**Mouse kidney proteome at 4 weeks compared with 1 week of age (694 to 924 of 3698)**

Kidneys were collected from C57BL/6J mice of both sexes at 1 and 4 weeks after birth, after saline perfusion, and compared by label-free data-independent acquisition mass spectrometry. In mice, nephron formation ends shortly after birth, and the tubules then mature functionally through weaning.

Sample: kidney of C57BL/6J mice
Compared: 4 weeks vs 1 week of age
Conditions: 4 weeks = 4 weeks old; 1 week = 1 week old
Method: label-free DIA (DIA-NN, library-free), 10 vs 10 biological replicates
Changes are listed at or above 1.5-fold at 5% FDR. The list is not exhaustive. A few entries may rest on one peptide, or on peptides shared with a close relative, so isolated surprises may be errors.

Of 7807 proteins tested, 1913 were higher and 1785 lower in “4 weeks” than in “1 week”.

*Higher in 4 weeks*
symbol	protein name	factor
Ndufaf4	NADH dehydrogenase [ubiquinone] 1 alpha subcomplex assembly factor 4	3.6-fold
Cox6b1	Cytochrome c oxidase subunit 6B1	3.6-fold
Slc5a8	Sodium-coupled monocarboxylate transporter 1	3.6-fold
Stradb	STE20-related kinase adapter protein beta	3.5-fold
Rida	2-iminobutanoate/2-iminopropanoate deaminase	3.5-fold
Slc34a1	Sodium-dependent phosphate transport protein 2A	3.5-fold
Gm884	Predicted gene 884	3.5-fold
Etfa	Electron transfer flavoprotein subunit alpha, mitochondrial	3.5-fold
Aldh9a1	4-trimethylaminobutyraldehyde dehydrogenase	3.5-fold
Rftn2	Raftlin-2	3.5-fold
Dhrs11	Dehydrogenase/reductase SDR family member 11	3.5-fold
Iyd	Iodotyrosine deiodinase 1	3.5-fold
Slc2a1	Solute carrier family 2, facilitated glucose transporter member 1	3.5-fold
Krt79	Keratin, type II cytoskeletal 79	3.5-fold
Ucp1	Mitochondrial brown fat uncoupling protein 1	3.5-fold
Acaa2	3-ketoacyl-CoA thiolase, mitochondrial	3.5-fold
Tmem143	Transmembrane protein 143	3.5-fold
Gpx6	Glutathione peroxidase 6	3.5-fold
Cox5a	Cytochrome c oxidase subunit 5A, mitochondrial	3.5-fold
Cyb5a	Cytochrome b5	3.5-fold
Pter	N-acetyltaurine hydrolase	3.5-fold
Cdhr5	Cadherin-related family member 5	3.5-fold
Slc6a8	Sodium- and chloride-dependent creatine transporter 1	3.5-fold
Map1a	Microtubule-associated protein 1A	3.5-fold
Smim24	Small integral membrane protein 24	3.4-fold
Ndufb6	NADH dehydrogenase [ubiquinone] 1 beta subcomplex subunit 6	3.4-fold
Fahd1	Oxaloacetate tautomerase FAHD1, mitochondrial	3.4-fold
Lrrc8d	Volume-regulated anion channel subunit LRRC8D	3.4-fold
Ifit1	Antiviral innate immune response effector IFIT1	3.4-fold
Suclg2	Succinate--CoA ligase [GDP-forming] subunit beta, mitochondrial	3.4-fold
Acat3	Acetyl-Coenzyme A acetyltransferase 3	3.4-fold
Tmigd1	Transmembrane and immunoglobulin domain-containing protein 1	3.4-fold
Dcxr	L-xylulose reductase	3.4-fold
Apoo	MICOS complex subunit Mic26	3.4-fold
Bphl	Serine hydrolase BPHL	3.4-fold
Fam151a	Protein FAM151A	3.4-fold
Slc16a4	Monocarboxylate transporter 5	3.4-fold
Mog	Myelin-oligodendrocyte glycoprotein	3.4-fold
Mtco2	Cytochrome c oxidase subunit 2	3.4-fold
Slc26a1	Sulfate anion transporter 1	3.4-fold
Gchfr	GTP cyclohydrolase 1 feedback regulatory protein	3.4-fold
Ndufb7	NADH dehydrogenase [ubiquinone] 1 beta subcomplex subunit 7	3.4-fold
Letm1	Mitochondrial proton/calcium exchanger protein	3.4-fold
Atp1a4	Sodium/potassium-transporting ATPase subunit alpha-4	3.4-fold
Mgst3	Glutathione S-transferase 3, mitochondrial	3.4-fold
Idh3b	Isocitrate dehydrogenase	3.4-fold
Acadsb	Short/branched chain specific acyl-CoA dehydrogenase, mitochondrial	3.4-fold
Gpt2	Alanine aminotransferase 2	3.4-fold
Them4	Acyl-coenzyme A thioesterase THEM4	3.4-fold
Mavs	Mitochondrial antiviral-signaling protein	3.3-fold
Aqp1	Aquaporin-1	3.3-fold
2310061I04Rik	RIKEN cDNA 2310061I04 gene	3.3-fold
Fahd2a	Oxaloacetate tautomerase Fahd2a, mitochondrial	3.3-fold
Dao	D-amino-acid oxidase	3.3-fold
Slc25a21	Mitochondrial 2-oxodicarboxylate carrier	3.3-fold
Slc4a2	Anion exchange protein 2	3.3-fold
Srr	Serine racemase	3.3-fold
Papss2	Bifunctional 3'-phosphoadenosine 5'-phosphosulfate synthase 2	3.3-fold
Cox5b	Cytochrome c oxidase subunit 5B, mitochondrial	3.3-fold
Ndufa4	Cytochrome c oxidase subunit NDUFA4	3.3-fold
Tha1	L-threonine aldolase	3.3-fold
Iigp1	Interferon-inducible GTPase 1	3.3-fold
Coq9	Ubiquinone biosynthesis protein COQ9, mitochondrial	3.3-fold
Mug1	Murinoglobulin-1	3.3-fold
Dld	Dihydrolipoyl dehydrogenase, mitochondrial	3.3-fold
Gfer	FAD-linked sulfhydryl oxidase ALR	3.3-fold
Ndufs4	NADH dehydrogenase [ubiquinone] iron-sulfur protein 4, mitochondrial	3.3-fold
Ndufv1	NADH dehydrogenase [ubiquinone] flavoprotein 1, mitochondrial	3.3-fold
H2-K1	H-2 class I histocompatibility antigen, K-B alpha chain	3.3-fold
Mccc1	Methylcrotonoyl-CoA carboxylase subunit alpha, mitochondrial	3.3-fold
Mfsd4b1	Sodium-dependent glucose transporter 1A	3.3-fold
Stim2	Stromal interaction molecule 2	3.3-fold
Acsm1	Acyl-coenzyme A synthetase ACSM1, mitochondrial	3.3-fold
Uqcrfs1	Cytochrome b-c1 complex subunit Rieske, mitochondrial	3.3-fold
Ugt2b1	UDP-glucuronosyltransferase	3.3-fold
Ndufv2	NADH dehydrogenase [ubiquinone] flavoprotein 2, mitochondrial	3.3-fold
Aco2	Aconitate hydratase, mitochondrial	3.3-fold
Oplah	5-oxoprolinase	3.3-fold
Acad10	Acyl-CoA dehydrogenase family member 10	3.3-fold
Izumo1	Izumo sperm-egg fusion protein 1	3.3-fold
Ghdc	GH3 domain-containing protein	3.3-fold
Myh4	Myosin-4	3.3-fold
Prdx3	Thioredoxin-dependent peroxide reductase, mitochondrial	3.3-fold
Gatd3	Glutamine amidotransferase-like class 1 domain-containing protein 3, mitochondrial	3.2-fold
mt-Co3	Cytochrome c oxidase subunit 3	3.2-fold
Aldh2	Aldehyde dehydrogenase, mitochondrial	3.2-fold
Echs1	Enoyl-CoA hydratase, mitochondrial	3.2-fold
P06344	H-2 class II histocompatibility antigen, A-U beta chain	3.2-fold
Uqcrc1	Cytochrome b-c1 complex subunit 1, mitochondrial	3.2-fold
Uqcrq	Cytochrome b-c1 complex subunit 8	3.2-fold
Prr14l	Proline-rich 14-like	3.2-fold
Romo1	Reactive oxygen species modulator 1	3.2-fold
Ppa2	Inorganic pyrophosphatase 2, mitochondrial	3.2-fold
Kcnc2	Voltage-gated potassium channel KCNC2	3.2-fold
Bckdha	2-oxoisovalerate dehydrogenase subunit alpha, mitochondrial	3.2-fold
Ndufs3	NADH dehydrogenase [ubiquinone] iron-sulfur protein 3, mitochondrial	3.2-fold
Nat8f3	N-acetyltransferase family 8 member 3	3.2-fold
Ndufs7	NADH dehydrogenase [ubiquinone] iron-sulfur protein 7, mitochondrial	3.2-fold
Mmaa	Methylmalonic aciduria type A homolog, mitochondrial	3.2-fold
Naprt	Nicotinate phosphoribosyltransferase	3.2-fold
Ndufb9	NADH dehydrogenase [ubiquinone] 1 beta subcomplex subunit 9	3.2-fold
mt-Nd3	NADH-ubiquinone oxidoreductase chain 3	3.2-fold
Idh3a	Isocitrate dehydrogenase [NAD] subunit alpha, mitochondrial	3.2-fold
Alas1	5-aminolevulinate synthase, non-specific, mitochondrial	3.2-fold
Mccc2	Methylcrotonoyl-CoA carboxylase beta chain, mitochondrial	3.2-fold
Crat	Carnitine O-acetyltransferase	3.2-fold
Pah	Phenylalanine-4-hydroxylase	3.2-fold
Ndufb8	NADH dehydrogenase [ubiquinone] 1 beta subcomplex subunit 8, mitochondrial	3.2-fold
Idh3g	Isocitrate dehydrogenase [NAD] subunit gamma 1, mitochondrial	3.2-fold
Calb1	Calbindin	3.2-fold
Slc1a1	Excitatory amino acid transporter 3	3.2-fold
Klhl26	Kelch-like protein 26	3.2-fold
Mapt	Microtubule-associated protein tau	3.2-fold
Aldh4a1	Delta-1-pyrroline-5-carboxylate dehydrogenase, mitochondrial	3.2-fold
Armcx4	Armadillo repeat-containing, X-linked 4	3.2-fold
Acss3	Acyl-CoA synthetase short-chain family member 3, mitochondrial	3.2-fold

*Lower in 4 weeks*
gene name	description	factor
Siae	Sialate O-acetylesterase	2.6-fold
Rfc5	Replication factor C subunit 5	2.6-fold
Cd248	Endosialin	2.6-fold
Epm2aip1	EPM2A-interacting protein 1	2.6-fold
Senp3	Sentrin-specific protease 3	2.6-fold
Vim	Vimentin	2.6-fold
Rnf2	E3 ubiquitin-protein ligase RING2	2.6-fold
Rfc1	Replication factor C subunit 1	2.6-fold
Znf771	Zinc finger protein 771	2.6-fold
Afap1l2	Actin filament-associated protein 1-like 2	2.6-fold
Ica1	Islet cell autoantigen 1	2.6-fold
Calu	Calumenin	2.6-fold
Dpf2	Zinc finger protein ubi-d4	2.6-fold
Cracdl	Capping protein-inhibiting regulator of actin-like	2.6-fold
Bicra	BRD4-interacting chromatin-remodeling complex-associated protein	2.6-fold
Zfp91	E3 ubiquitin-protein ligase ZFP91	2.6-fold
Knop1	Lysine-rich nucleolar protein 1	2.6-fold
Psip1	PC4 and SFRS1-interacting protein	2.6-fold
Hpf1	Histone PARylation factor 1	2.6-fold
Ss18	Protein SSXT	2.6-fold
Med17	Mediator of RNA polymerase II transcription subunit 17	2.6-fold
Hspg2	Basement membrane-specific heparan sulfate proteoglycan core protein	2.6-fold
Dhx37	DEAH (Asp-Glu-Ala-His) box polypeptide 37	2.6-fold
Dhx57	Putative ATP-dependent RNA helicase DHX57	2.6-fold
Cd44	CD44 antigen	2.6-fold
Top2b	DNA topoisomerase 2-beta	2.6-fold
Setd2	Histone-lysine N-methyltransferase SETD2	2.5-fold
Fbxo40	F-box only protein 40	2.5-fold
Gm10033	Predicted gene 10033	2.5-fold
Pogz	Pogo transposable element with ZNF domain	2.5-fold
Cdk4	Cyclin-dependent kinase 4	2.5-fold
Hnrnpdl	Heterogeneous nuclear ribonucleoprotein D-like	2.5-fold
Ctc1	CST complex subunit CTC1	2.5-fold
Cbfb	Core-binding factor subunit beta	2.5-fold
Aldh18a1	Delta-1-pyrroline-5-carboxylate synthase	2.5-fold
Myo3b	Myosin-IIIb	2.5-fold
Uchl1	Ubiquitin carboxyl-terminal hydrolase isozyme L1	2.5-fold
Bms1	BMS1 homolog, ribosome assembly protein (Yeast)	2.5-fold
Maz	Myc-associated zinc finger protein	2.5-fold
Irf2bp1	Interferon regulatory factor 2-binding protein 1	2.5-fold
Abi2	Abl interactor 2	2.5-fold
Filip1l	Filamin A-interacting protein 1-like	2.5-fold
Anp32b	Acidic leucine-rich nuclear phosphoprotein 32 family member B	2.5-fold
Smarcd1	SWI/SNF-related matrix-associated actin-dependent regulator of chromatin subfamily D member 1	2.5-fold
Man2b1	Lysosomal alpha-mannosidase	2.5-fold
Skt	Sickle tail protein	2.5-fold
Apoc2	Apolipoprotein C-II	2.5-fold
Anxa13	Annexin A13	2.5-fold
Nenf	Neudesin	2.5-fold
Gpc3	Glypican-3	2.5-fold
Fus	RNA-binding protein FUS	2.5-fold
Snrpb2	U2 small nuclear ribonucleoprotein B''	2.5-fold
Gba1	Lysosomal acid glucosylceramidase	2.5-fold
Hmg20a	High mobility group protein 20A	2.5-fold
Smad3	Mothers against decapentaplegic homolog 3	2.5-fold
Utp14a	U3 small nucleolar RNA-associated protein 14 homolog A	2.5-fold
Q3TEI4	Uncharacterized protein C15orf39 homolog	2.5-fold
Atp4a	Potassium-transporting ATPase alpha chain 1	2.5-fold
Arid2	AT-rich interactive domain-containing protein 2	2.5-fold
Mfap4	Microfibril-associated glycoprotein 4	2.5-fold
Tceal5	Transcription elongation factor A protein-like 5	2.5-fold
Dsc3	Desmocollin-3	2.5-fold
Ptgfrn	Prostaglandin F2 receptor negative regulator	2.5-fold
Rpa2	Replication protein A 32 kDa subunit	2.5-fold
Siglec1	Sialoadhesin	2.4-fold
Phf6	PHD finger protein 6	2.4-fold
B3glct	Beta-1,3-glucosyltransferase	2.4-fold
Naa30	N-alpha-acetyltransferase 30	2.4-fold
Bop1	Ribosome biogenesis protein BOP1	2.4-fold
Pelp1	Proline-, glutamic acid- and leucine-rich protein 1	2.4-fold
Gata3	Trans-acting T-cell-specific transcription factor GATA-3	2.4-fold
Srcap	Snf2-related CREBBP activator protein	2.4-fold
Tma7	Translation machinery-associated protein 7	2.4-fold
Dpysl3	Dihydropyrimidinase-related protein 3	2.4-fold
Papola	Poly(A) polymerase alpha	2.4-fold
Hgfac	Hepatocyte growth factor activator serine protease	2.4-fold
Ssrp1	FACT complex subunit SSRP1	2.4-fold
Zmynd8	Zinc finger, MYND-type-containing 8	2.4-fold
Set	Protein SET	2.4-fold
Actr6	Actin-related protein 6	2.4-fold
Akt1	RAC-alpha serine/threonine-protein kinase	2.4-fold
Chd3	DNA helicase	2.4-fold
Trim33	E3 ubiquitin-protein ligase TRIM33	2.4-fold
Smarca4	SWI/SNF-related matrix-associated actin-dependent regulator of chromatin subfamily A member 4	2.4-fold
Pum3	Pumilio homolog 3	2.4-fold
Hmga1	High mobility group protein HMG-I/HMG-Y	2.4-fold
Armcx3	Armadillo repeat-containing X-linked protein 3	2.4-fold
Pik3c2g	Phosphatidylinositol 3-kinase C2 domain-containing subunit gamma	2.4-fold
Msh2	DNA mismatch repair protein Msh2	2.4-fold
Bcl9l	B-cell CLL/lymphoma 9-like protein	2.4-fold
Cbll1	E3 ubiquitin-protein ligase Hakai	2.4-fold
Axl	Tyrosine-protein kinase receptor UFO	2.4-fold
Dach1	Dachshund homolog 1	2.4-fold
Rif1	Telomere-associated protein RIF1	2.4-fold
Supt16h	FACT complex subunit SPT16	2.4-fold
Dcun1d5	DCN1-like protein 5	2.4-fold
Emp3	Epithelial membrane protein 3	2.4-fold
Rfx5	DNA-binding protein Rfx5	2.4-fold
Rem1	GTP-binding protein REM 1	2.4-fold
Igkv14-111	Immunoglobulin kappa variable 14-111	2.4-fold
Mrtfb	Myocardin-related transcription factor B	2.4-fold
Fam114a1	Protein Noxp20	2.4-fold
Rrm1	Ribonucleoside-diphosphate reductase large subunit	2.4-fold
Ints8	Integrator complex subunit 8	2.4-fold
Peg3	Paternally-expressed gene 3 protein	2.3-fold
Pdlim7	PDZ and LIM domain protein 7	2.3-fold
Rpa1	Replication protein A 70 kDa DNA-binding subunit	2.3-fold
Imp3	U3 small nucleolar ribonucleoprotein protein IMP3	2.3-fold
Ctbp2	C-terminal-binding protein 2	2.3-fold
Prdx4	Peroxiredoxin-4	2.3-fold
Lgals1	Galectin-1	2.3-fold
Atrx	Transcriptional regulator ATRX	2.3-fold
Q80X32	UPF0461 protein C5orf24 homolog	2.3-fold
Mpped2	Metallophosphoesterase MPPED2	2.3-fold
Itga2	Integrin alpha-2	2.3-fold